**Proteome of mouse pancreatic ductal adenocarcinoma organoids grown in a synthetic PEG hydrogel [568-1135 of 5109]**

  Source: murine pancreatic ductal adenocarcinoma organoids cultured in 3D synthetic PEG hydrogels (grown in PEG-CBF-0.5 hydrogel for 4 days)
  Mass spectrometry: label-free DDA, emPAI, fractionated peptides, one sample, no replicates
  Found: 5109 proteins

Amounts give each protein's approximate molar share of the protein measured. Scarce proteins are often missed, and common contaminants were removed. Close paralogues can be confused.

  Puf60  70 ppm
  Tnks1bp1  70 ppm
  Aars1  70 ppm
  Mcm2  69 ppm
  Mapk1  69 ppm
  Ccdc47  69 ppm
  Acads  69 ppm
  Mat2a  69 ppm
  Eif3i  69 ppm
  Ybx3  69 ppm
  Ddx18  69 ppm
  Macroh2a1  69 ppm
  Echs1  69 ppm
  Psme1  69 ppm
  Sfn  69 ppm
  Tst  69 ppm
  Tfrc  68 ppm
  Mcm5  68 ppm
  Bzw1  68 ppm
  Plrg1  68 ppm
  Psma4  68 ppm
  Rtcb  68 ppm
  Dnajc8  68 ppm
  Aldh2  68 ppm
  Mtch2  68 ppm
  Psmd7  68 ppm
  Pfkp  68 ppm
  Caprin1  68 ppm
  Rpl9  67 ppm
  Dnph1  67 ppm
  Ndufb10  67 ppm
  Tpd52  67 ppm
  Bax  67 ppm
  Nop16  67 ppm
  Pdcd6  67 ppm
  Rbpms  67 ppm
  Ugdh  67 ppm
  Snx3  67 ppm
  Snrpb2  67 ppm
  Rps13  67 ppm
  Rpl12  67 ppm
  Upf1  67 ppm
  Gars1  67 ppm
  Ddx6  66 ppm
  Vrk1  66 ppm
  Hmox2  66 ppm
  Psme3  66 ppm
  Eci1  66 ppm
  Gstm2  66 ppm
  Psmd14  66 ppm
  Dnpep  66 ppm
  Atp6v1a  65 ppm
  Cars1  65 ppm
  Snd1  65 ppm
  Rab5c  64 ppm
  Rab5a  64 ppm
  Adk  64 ppm
  Snap23  64 ppm
  Rbm8a  64 ppm
  Mad2l1  64 ppm
  Rdh11  64 ppm
  Mcm3  64 ppm
  Adh5  64 ppm
  Nup50  64 ppm
  Ergic1  64 ppm
  Cox6c  64 ppm
  Cat  64 ppm
  Cd2ap  64 ppm
  Dynlt1  64 ppm
  Hnrnpab  64 ppm
  Mars1  64 ppm
  Pygb  64 ppm
  Akr1a1  63 ppm
  Clint1  63 ppm
  Dnaja2  63 ppm
  Tpm3  63 ppm
  Ldlr  63 ppm
  Mcm7  63 ppm
  Prep  63 ppm
  Rab10  63 ppm
  Atp1b1  63 ppm
  Rab8a  63 ppm
  Rpl13a  63 ppm
  Grpel1  63 ppm
  Nmt1  63 ppm
  Etf1  63 ppm
  Adss2  63 ppm
  Pdia6  63 ppm
  Rnh1  63 ppm
  Cdc42  62 ppm
  Tes  62 ppm
  Pdcd5  62 ppm
  Rbbp4  62 ppm
  Gmds  62 ppm
  Sars1  62 ppm
  Stoml2  62 ppm
  Pgp  62 ppm
  Eif3g  62 ppm
  Akr1b1  62 ppm
  Prkar1a  62 ppm
  Ap1s1  62 ppm
  Ptges3  62 ppm
  Anxa6  62 ppm
  Mob1b  62 ppm
  Fam107b  62 ppm
  Idh2  61 ppm
  Eif4b  61 ppm
  Cs  61 ppm
  Pitpnb  61 ppm
  Nedd4  61 ppm
  Gpx1  61 ppm
  Acadl  61 ppm
  Sdc1  61 ppm
  Csrp2  61 ppm
  Psmb2  61 ppm
  Lig1  60 ppm
  Sf3a1  60 ppm
  Nucb1  60 ppm
  Plin3  60 ppm
  Eno3  60 ppm
  Dhx15  60 ppm
  Krt20  60 ppm
  Ubqln1  60 ppm
  Ccdc25  60 ppm
  Psma7  60 ppm
  Tomm40  60 ppm
  Wdr77  60 ppm
  Gnb2  60 ppm
  Pdlim5  59 ppm
  Anxa10  59 ppm
  Dhrs7  59 ppm
  Ak3  59 ppm
  Ddah1  59 ppm
  Dnaja1  59 ppm
  Gcat  59 ppm
  Eif3a  59 ppm
  Fbl  58 ppm
  Snx5  58 ppm
  Oxct1  58 ppm
  Hdlbp  58 ppm
  Immt  58 ppm
  Farsa  58 ppm
  Ehd4  58 ppm
  Rcc2  58 ppm
  Pls1  58 ppm
  Atxn2l  57 ppm
  Cse1l  57 ppm
  Acaa2  56 ppm
  Dbnl  56 ppm
  Fau  56 ppm
  Skp1  56 ppm
  Cnbp  56 ppm
  Fkbp5  56 ppm
  Sec61b  56 ppm
  Hmga1  56 ppm
  Synj2bp  56 ppm
  Phpt1  56 ppm
  Eif2s3y  56 ppm
  Pycr3  56 ppm
  Snrpn  56 ppm
  Eif5b  56 ppm
  Pck2  56 ppm
  Pls3  56 ppm
  Nudt5  56 ppm
  Gdi1  56 ppm
  Sf1  56 ppm
  Srm  56 ppm
  Cops6  56 ppm
  Jmjd6  56 ppm
  Cggbp1  56 ppm
  Cisd2  56 ppm
  Dync1h1  56 ppm
  Mrpl41  56 ppm
  Ogdh  56 ppm
  U2af1  56 ppm
  Alyref  56 ppm
  Gabarapl2  56 ppm
  Yars1  56 ppm
  Serpinb1a  56 ppm
  Eif3d  56 ppm
  Uqcrc1  56 ppm
  Snrpa1  56 ppm
  Ubqln2  56 ppm
  Sar1b  56 ppm
  Pfdn1  56 ppm
  Npc2  56 ppm
  Mycbp  56 ppm
  Lamtor1  56 ppm
  Csnk2a1  56 ppm
  Slc25a10  56 ppm
  Jpt1  56 ppm
  Mtco2  56 ppm
  Timm13  56 ppm
  Ndufa4  56 ppm
  Dnm2  56 ppm
  Mcm6  55 ppm
  Gfpt1  55 ppm
  Fubp1  55 ppm
  Eprs1  54 ppm
  Rpn2  54 ppm
  Map4  54 ppm
  Ap2m1  54 ppm
  Aldh9a1  54 ppm
  Copb2  54 ppm
  Wtap  54 ppm
  Rnmt  54 ppm
  Septin11  54 ppm
  Eif3c  54 ppm
  Myh14  54 ppm
  Casp3  53 ppm
  Snrnp70  53 ppm
  Ptgr1  53 ppm
  Ppp1cc  53 ppm
  Smc2  53 ppm
  Eif4g1  53 ppm
  Ubap2l  53 ppm
  Tpp2  53 ppm
  Tln1  53 ppm
  Rbm25  53 ppm
  Clic1  53 ppm
  Impa1  53 ppm
  Ubap2  53 ppm
  Psmd12  53 ppm
  Plec  53 ppm
  Asl  53 ppm
  Metap2  53 ppm
  Kpna2  53 ppm
  Nufip2  53 ppm
  Thop1  53 ppm
  Eftud2  53 ppm
  Magoh  52 ppm
  Rab18  52 ppm
  Rpl18a  52 ppm
  Mrpl11  52 ppm
  Lmnb2  52 ppm
  Aprt  52 ppm
  Nop58  52 ppm
  Ak4  52 ppm
  Emd  52 ppm
  Ndufs4  52 ppm
  Lypla2  52 ppm
  Pgrmc2  52 ppm
  Frg1  52 ppm
  Ndufv1  52 ppm
  Itgb1  52 ppm
  Eif4e  52 ppm
  Bcas2  52 ppm
  Gorasp2  52 ppm
  Psph  52 ppm
  Cops4  52 ppm
  Supt16h  52 ppm
  Eif2a  52 ppm
  Sf3b1  52 ppm
  Kras  51 ppm
  Ptbp3  51 ppm
  Serpinb5  51 ppm
  Marcksl1  51 ppm
  Mrps23  51 ppm
  Ndufa8  51 ppm
  Srsf2  51 ppm
  Bsg  51 ppm
  Cstf1  51 ppm
  Tmed10  51 ppm
  Psmb4  51 ppm
  Nip7  51 ppm
  Snx12  51 ppm
  Itpa  51 ppm
  Sqor  51 ppm
  Nars1  51 ppm
  Psmd1  51 ppm
  Lta4h  51 ppm
  Cyp51a1  51 ppm
  Hspa4l  51 ppm
  Copa  51 ppm
  Dhrs4  51 ppm
  Cnn3  51 ppm
  Prps2  51 ppm
  Sf3b3  50 ppm
  Ilf3  50 ppm
  Snx6  50 ppm
  Rps23  50 ppm
  Sdcbp  50 ppm
  Nudcd2  50 ppm
  Hint1  50 ppm
  Rpl27a  50 ppm
  Mtpn  50 ppm
  Sf3b6  50 ppm
  Fis1  50 ppm
  Phf5a  50 ppm
  Isyna1  50 ppm
  Csde1  50 ppm
  Prdx3  50 ppm
  Erlin2  50 ppm
  Myof  49 ppm
  Ndufs1  49 ppm
  Abcf1  49 ppm
  Atp6v1c1  49 ppm
  Umps  49 ppm
  Mthfd1l  49 ppm
  Napa  49 ppm
  Hyou1  48 ppm
  Psma2  48 ppm
  Tsn  48 ppm
  Sec22b  48 ppm
  Psmd9  48 ppm
  Acad9  48 ppm
  Nup62  48 ppm
  Npepps  48 ppm
  Dhx9  48 ppm
  Fus  48 ppm
  Lrrc59  48 ppm
  Cdv3  48 ppm
  Tecr  48 ppm
  Cnn2  48 ppm
  Akr7a2  48 ppm
  Tmx2  48 ppm
  Eif2b1  48 ppm
  Vdac3  48 ppm
  Aimp2  48 ppm
  Nup93  47 ppm
  Xpo1  47 ppm
  Rpn1  47 ppm
  Slc25a12  47 ppm
  Etfa  47 ppm
  Dlst  47 ppm
  Tpm2  47 ppm
  Mdh1  47 ppm
  Aldh18a1  47 ppm
  Got1  47 ppm
  Sf3a3  47 ppm
  Aldh7a1  47 ppm
  Pmpca  47 ppm
  Blvra  46 ppm
  Slk  46 ppm
  Iars1  46 ppm
  Rangap1  46 ppm
  Atp6v1g1  46 ppm
  Dusp3  46 ppm
  Chchd1  46 ppm
  Ndufa12  46 ppm
  Pde6d  46 ppm
  Crip1  46 ppm
  Lsm4  46 ppm
  Chmp1a  46 ppm
  Cox5b  46 ppm
  Ndufa7  46 ppm
  Cops8  46 ppm
  S100a6  46 ppm
  Nap1l1  46 ppm
  Akr1b8  46 ppm
  Igf2bp3  46 ppm
  Slirp  46 ppm
  Ccdc167  46 ppm
  Rcc1  46 ppm
  Pitpna  46 ppm
  Dad1  46 ppm
  Polr2c  46 ppm
  Capza2  46 ppm
  Api5  46 ppm
  Aarsd1  46 ppm
  Idi1  46 ppm
  Prxl2a  46 ppm
  Gpx4  46 ppm
  Ist1  46 ppm
  Ubxn1  46 ppm
  Gnpnat1  46 ppm
  Rras2  46 ppm
  Ddx1  45 ppm
  Lad1  45 ppm
  Hnrnpul2  45 ppm
  Dctn2  45 ppm
  Ranbp3  45 ppm
  Rrm2  45 ppm
  Pdha1  45 ppm
  Cd44  45 ppm
  Cops2  45 ppm
  Pak2  45 ppm
  Myg1  45 ppm
  Tjp2  45 ppm
  Sart1  45 ppm
  Bpnt1  45 ppm
  Ctsd  45 ppm
  Ythdf1  45 ppm
  Gmps  45 ppm
  Ppl  45 ppm
  Qdpr  44 ppm
  Trap1  44 ppm
  Pawr  44 ppm
  Ddah2  44 ppm
  Lgals9  44 ppm
  Mpst  44 ppm
  Ufd1  44 ppm
  Irf2bp2  44 ppm
  Hdac1  44 ppm
  Eif6  44 ppm
  Arpc5  44 ppm
  Bak1  44 ppm
  Rpl14  44 ppm
  Pfdn2  44 ppm
  Rheb  44 ppm
  Adi1  44 ppm
  Glo1  44 ppm
  Pmvk  44 ppm
  Spp1  44 ppm
  Sdhb  44 ppm
  Srsf4  44 ppm
  Dnajc7  44 ppm
  Naa50  44 ppm
  Cbfb  44 ppm
  Rnpep  44 ppm
  Rhog  44 ppm
  Tmpo  43 ppm
  Hadha  43 ppm
  Acadvl  43 ppm
  Farsb  43 ppm
  Ide  43 ppm
  Lonp1  43 ppm
  Mat2b  43 ppm
  Flnc  43 ppm
  Oat  43 ppm
  Tp53  43 ppm
  Rbmxl1  43 ppm
  Lrpprc  43 ppm
  Tgm2  43 ppm
  Cul1  42 ppm
  Rab5b  42 ppm
  Aip  42 ppm
  Dpp3  42 ppm
  Lyrm4  42 ppm
  Chmp2b  42 ppm
  Sec13  42 ppm
  Zc3h15  42 ppm
  Ilf2  42 ppm
  Gsta1  42 ppm
  Spag7  42 ppm
  Rab27b  42 ppm
  Rpl13  42 ppm
  Ap2s1  42 ppm
  Selenoh  42 ppm
  Lsm2  42 ppm
  Nedd8  42 ppm
  Cd81  42 ppm
  Scamp3  42 ppm
  U2af2  42 ppm
  S100a13  42 ppm
  B2m  42 ppm
  Erg28  42 ppm
  Tra2a  42 ppm
  Srp9  42 ppm
  Cox7a2l  42 ppm
  Srp14  42 ppm
  Timm8b  42 ppm
  Snx1  41 ppm
  Prpf19  41 ppm
  Aldh3a2  41 ppm
  Dnajb1  41 ppm
  Mapk3  41 ppm
  Rps6ka1  41 ppm
  Naa15  41 ppm
  Rras  41 ppm
  Gspt1  41 ppm
  Copb1  41 ppm
  Sh3gl1  41 ppm
  Txndc5  41 ppm
  Mki67  41 ppm
  Dnajc2  40 ppm
  Uap1l1  40 ppm
  Snw1  40 ppm
  Pym1  40 ppm
  Ndufa6  40 ppm
  Snrpd3  40 ppm
  Sbds  40 ppm
  Gsr  40 ppm
  Glrx5  40 ppm
  Atp5pb  40 ppm
  Raver1  40 ppm
  RTRAF  40 ppm
  Hars1  40 ppm
  Cab39  40 ppm
  Cyc1  40 ppm
  Ctps1  40 ppm
  Apex1  40 ppm
  Nsf  40 ppm
  Smn1  40 ppm
  Aspa  40 ppm
  Bola1  40 ppm
  Dync1i2  40 ppm
  Trappc3  40 ppm
  Sec31a  40 ppm
  Slc25a13  39 ppm
  Luc7l  39 ppm
  Cops5  39 ppm
  Sec61a1  39 ppm
  Napg  39 ppm
  Hk1  39 ppm
  Samm50  39 ppm
  Ugp2  39 ppm
  Suclg2  39 ppm
  Gatad2a  39 ppm
  Shtn1  39 ppm
  Imp3  39 ppm
  Smu1  39 ppm
  Sord  39 ppm
  Dhrs1  39 ppm
  Acaa1a  39 ppm
  Usp5  39 ppm
  Mrpl12  39 ppm
  Smndc1  39 ppm
  Vps29  39 ppm
  Ssu72  39 ppm
  Clns1a  39 ppm
  Edf1  39 ppm
  Pin1  39 ppm
  Exosc5  39 ppm
  Ptrh2  39 ppm
  Exosc1  39 ppm
  Hmgb3  39 ppm
  Rpa1  38 ppm
  Ppm1a  38 ppm
  Nudcd3  38 ppm
  Coro1b  38 ppm
  Gna11  38 ppm
  Mcm4  38 ppm
  Ddb1  38 ppm
  Ppp4r2  38 ppm
  Prpf3  38 ppm
  Ube2c  38 ppm
  Vta1  38 ppm
  Cdh17  38 ppm
  Ubl4a  38 ppm
  Lpp  38 ppm
  Arhgap1  38 ppm
  Polr2e  38 ppm
  Ppic  38 ppm
  Smc3  38 ppm
  Kpna6  38 ppm
  Hdac2  38 ppm
  Gps1  38 ppm
  Srp68  37 ppm
  Fxr1  37 ppm
  Ap2a2  37 ppm
  Ube2z  37 ppm
  Atp6v1b2  37 ppm
  Dnajb6  37 ppm
  Acot9  37 ppm
  Enah  37 ppm
  Camk2d  37 ppm
  Custos  37 ppm
  Ca2  37 ppm
  Chp1  37 ppm
  Jpt2  37 ppm
  Rab35  37 ppm
  Nat10  37 ppm
  Atxn10  37 ppm
  Slc3a2  37 ppm
  Iqgap2  37 ppm
  Ddx19a  37 ppm
  Ap1b1  37 ppm
  Ttc1  37 ppm
  Rab6a  37 ppm
  Chchd3  37 ppm
  Thyn1  37 ppm
  Nup37  37 ppm
  Gnl3  37 ppm
  Pmm1  37 ppm
  Get3  37 ppm
  Sacm1l  37 ppm
  Ahcyl2  37 ppm